**N-Acetylaspartylglutamic acid**

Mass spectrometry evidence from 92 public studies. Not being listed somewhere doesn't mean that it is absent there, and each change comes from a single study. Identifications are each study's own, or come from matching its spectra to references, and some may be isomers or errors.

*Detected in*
• blood plasma (Homo sapiens)	10 studies
• heart (Mus musculus)	7 studies
• blood serum (Mus musculus)	6 studies
• blood serum (Homo sapiens)	4 studies
• urine (Homo sapiens)	4 studies
• cecal contents (Mus musculus)	4 studies
• blood plasma (Mus musculus)	4 studies
• brain (Mus musculus)	3 studies
• skeletal muscle (Bos taurus)	2 studies
• liver (Homo sapiens)	2 studies
• cerebrospinal fluid (Homo sapiens)	2 studies
• liver (Mus musculus)	2 studies
• lung (Mus musculus)	2 studies
• frontal cortex (Mus musculus)	2 studies
• right ventricle (Rattus norvegicus)	2 studies
• uterine fluid (Bos taurus)	1 study
• blood serum (Canis lupus familiaris)	1 study
• MDCK cells (Canis lupus familiaris)	1 study
• scalp (Homo sapiens)	1 study
• prostate (Homo sapiens)	1 study
• breast milk (Homo sapiens)	1 study
• blood serum (Homo sapiens with Plasmodium falciparum)	1 study
• HK-2 cells (Homo sapiens)	1 study
• intestinal lumen (Homo sapiens)	1 study
• stool (Homo sapiens)	1 study
• fallopian tube epithelial cells (Homo sapiens)	1 study
• ovarian cancer cells (Homo sapiens)	1 study
• left ventricle (Homo sapiens)	1 study
• A549 cells (Homo sapiens)	1 study
• A549 cells (Homo sapiens with Rickettsia parkeri)	1 study
• primary tumor (Homo sapiens)	1 study
• metastatic tumor (Homo sapiens)	1 study
• skin-derived cells (Homo sapiens)	1 study
• U2OS cells (Homo sapiens)	1 study
• lymphoblastoid cells (Homo sapiens)	1 study
• lung tumor (Homo sapiens)	1 study
• IMR-90 cells (Homo sapiens)	1 study
• clear cell renal cell carcinoma (Homo sapiens)	1 study
• kidney (Homo sapiens)	1 study
• pancreas (Homo sapiens)	1 study
• HEK293 cells (Homo sapiens)	1 study
• 143B cells (Homo sapiens)	1 study
• 143B cells (Homo sapiens with Saccharomyces cerevisiae)	1 study
• hindbrain (Mus musculus)	1 study
• induced pluripotent stem cells (Mus musculus)	1 study
• embryonic stem cells (Mus musculus)	1 study
• cecal contents (Mus musculus with Clostridioides difficile)	1 study
• feces (Mus musculus)	1 study
• quadriceps muscle (Mus musculus)	1 study
• blood plasma (Mus musculus with Plasmodium chabaudi)	1 study
• CD4+ T cells (Mus musculus)	1 study
• cecum (Mus musculus with Escherichia coli)	1 study
• intestinal epithelial cells (Mus musculus)	1 study
• Fh1fl/fl cells (Mus musculus)	1 study
• Fh1-/- cells (Mus musculus)	1 study
• kidney epithelial cells (Mus musculus)	1 study
• kidney (Mus musculus)	1 study
• cerebral cortex (Mus musculus)	1 study
• tumor-associated myeloid cells (Mus musculus)	1 study
• cecal contents (Mus musculus with Eggerthella lenta)	1 study
• large intestine contents (Mus musculus)	1 study
• large intestine contents (Mus musculus with Eggerthella lenta)	1 study
• small intestine contents (Mus musculus)	1 study
• small intestine contents (Mus musculus with Eggerthella lenta)	1 study
• bone marrow-derived macrophages (Mus musculus)	1 study
• tongue (Mus musculus)	1 study
• cortex (Mus musculus)	1 study
• hippocampus (Mus musculus)	1 study
• proximal small intestine contents (Mus musculus)	1 study
• mid small intestine contents (Mus musculus)	1 study
• distal small intestine contents (Mus musculus)	1 study
• gastrocnemius muscle (Mus musculus)	1 study
• extensor digitorum longus muscle (Mus musculus)	1 study
• soleus muscle (Mus musculus)	1 study
• astrocytes (Mus musculus)	1 study
• small cell lung cancer cells (Mus musculus)	1 study
• skeletal muscle (Mus musculus)	1 study
• infected red blood cells (Plasmodium falciparum with Homo sapiens)	1 study
• brain (Rattus norvegicus)	1 study
• hippocampus (Rattus norvegicus)	1 study
• urine (Rattus norvegicus)	1 study
• blood plasma (Rattus norvegicus)	1 study
• tadpole (Xenopus tropicalis)	1 study
• tail (Xenopus tropicalis)	1 study
• whole tadpole (Xenopus tropicalis)	1 study
• feces (microbial community with Homo sapiens)	1 study

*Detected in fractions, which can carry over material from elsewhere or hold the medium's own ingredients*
• breast milk, fat fraction (Homo sapiens)	1 study
• breast milk, skim fraction (Homo sapiens)	1 study
• heart interstitial fluid, interstitial fluid (Mus musculus)	1 study
• kidney interstitial fluid, interstitial fluid (Mus musculus)	1 study
• liver interstitial fluid, interstitial fluid (Mus musculus)	1 study
• lung interstitial fluid, interstitial fluid (Mus musculus)	1 study

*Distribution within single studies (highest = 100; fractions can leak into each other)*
• Mus musculus: medulla 100, pons 73, midbrain 57, thalamus 47, down to cerebral cortex 16
• Mus musculus: heart 100, liver 64, kidney 46, lung 45
• Mus musculus: lung interstitial fluid interstitial fluid 100, heart interstitial fluid interstitial fluid 98, liver interstitial fluid interstitial fluid 37, kidney interstitial fluid interstitial fluid 33
• Homo sapiens: HK-2 cells 100, 786-O cells 2, 786-M2A cells 1, 786-M1A cells 1

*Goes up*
• antimycin and myxothiazol (24 h) vs ethanol vehicle, in ScURA-expressing cells, in human 143B osteosarcoma cells: 2.5x (n=3)
• Crohn disease vs non-IBD controls, in serum of adult people: 1.8x (n=20)
• amoxicillin vs vehicle, in luminal contents of the cecum of C57BL/6 mice: 5.2x (n=6)
• 60 min after 90-min endurance run vs before run, in cerebrospinal fluid of young adult volunteers: 2x (n=19)
• amoxicillin vs vehicle, in luminal contents of the colon of C57BL/6 mice: 15x (n=5)
• amoxicillin vs vehicle, in luminal contents of the distal small intestine of C57BL/6 mice: 3.7x (n=6)
• 48 h fasting vs control, in gastrocnemius muscle of 4-month-old male C57BL/6J mice: 2.8x (n=4)
• transverse aortic constriction vs sham surgery, both on vehicle, in heart tissue of mice: 190x (n=4)
• TRAP1 knockout vs wild type, both DMSO-treated, in human HEK293 cells: 1.7x (n=3)
• Dars2 knockout vs control, both Dars2 fl/fl mice given tamoxifen, in intestinal epithelial cells from the proximal small intestine of adult Dars2 fl/fl mice: 2x (n=8)
• once-weekly prednisone vs vehicle, in quadriceps muscle of 6-month-old male DBA/2J-mdx mice: 3.7x (n=3)
• monocrotaline with vehicle vs control, in right ventricular free wall of adult male rats: 2.7x (n=10)
• ASCL1-high neuroendocrine floaters vs ASCL1-low non-neuroendocrine stickers, in small cell lung cancer cells derived from Rb1/Trp53 floxed (RP) mouse tumours: 3.4x (n=10)

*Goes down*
• antimycin and myxothiazol (24 h) vs ethanol vehicle, in wild-type cells, in human 143B osteosarcoma cells: 4.5x (n=3)
• 786-M1A ccRCC cells vs HK2 renal epithelial cells, in human 786-M1A clear cell renal carcinoma metastatic cells cultured in Plasmax with 2.5% FBS vs human HK2 renal proximal tubule epithelial cells cultured in Plasmax with 2.5% FBS: 270x (n=12)
• 786-M2A ccRCC cells vs HK2 renal epithelial cells, in human 786-M2A clear cell renal carcinoma metastatic cells cultured in Plasmax with 2.5% FBS vs human HK2 renal proximal tubule epithelial cells cultured in Plasmax with 2.5% FBS: 190x (n=12)
• 786-O ccRCC cells vs HK2 renal epithelial cells, in human 786-O clear cell renal carcinoma cells cultured in Plasmax with 2.5% FBS vs human HK2 renal proximal tubule epithelial cells cultured in Plasmax with 2.5% FBS: 46x (n=12)
• 24-month-old vs 3-month-old, in bladder of female C57BL/6NCrl mice: 1.5x (n=7)
• Fbxo7 LacZ/LacZ mutant vs wild type, both activated for 48 h, in CD4+ T cells isolated from spleens of Fbxo7 LacZ mice and activated in culture with anti-CD3 and anti-CD28: 2x (n=6)
• 30 h after C. difficile challenge vs before challenge, in cecal content of cefoperazone-treated adult C57BL/6 mice: 4x (n=7)
• Fh1 knockout vs Fh1fl/fl, both with non-targeting siRNA, in mouse Fh1-/- kidney-derived cell clones CL1 and CL19 vs mouse Fh1fl/fl kidney-derived cells: 5.1x (n=5)
• CHCHD10 S55L mutant vs wild type at 225 days, in heart tissue of mice: 3.6x (n=5)
• LPS (1 mg/kg, 18 h) vs sham control, in hearts of aged (24-month-old) male C57BL/6J mice: 1.8x (n=5)
• Fh1 knockout vs Fh1 floxed, both with Cas9 only, in Fh1 floxed mouse kidney epithelial cells expressing Cas9: 3x (n=3)
• Fh1 knockout vs Fh1 floxed, both with Cas9 only, in Fh1 floxed mouse kidney epithelial cells expressing Cas9: 3.5x (n=3)
• squamous cell carcinoma vs adenocarcinoma, in resected lung tumours from patients with lung cancer: 3x (n=16)
• SC144 vs vehicle, both in monocrotaline rats, in right ventricular free wall of adult male rats: 3.2x (n=10)

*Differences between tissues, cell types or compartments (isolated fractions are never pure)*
• cerebellum vs cerebral cortex, both 16 weeks old, in Mus musculus: 1.7x higher (n=16)
• cerebellum vs cerebral cortex, in brain regions of 92-week-old wild-type C57BL/6N mice: 2.6x higher (n=16)
• kidney vs heart, in Mus musculus: 3x lower (n=8)
• kidney vs heart interstitial fluid, in Mus musculus interstitial fluid: 3.4x lower (n=8)
• liver vs heart, in Mus musculus: 1.9x lower (n=8)
• liver vs heart interstitial fluid, in Mus musculus interstitial fluid: 3.3x lower (n=8)
• olfactory bulb vs cerebral cortex, in brain regions of 92-week-old wild-type C57BL/6N mice: 1.6x higher (n=15)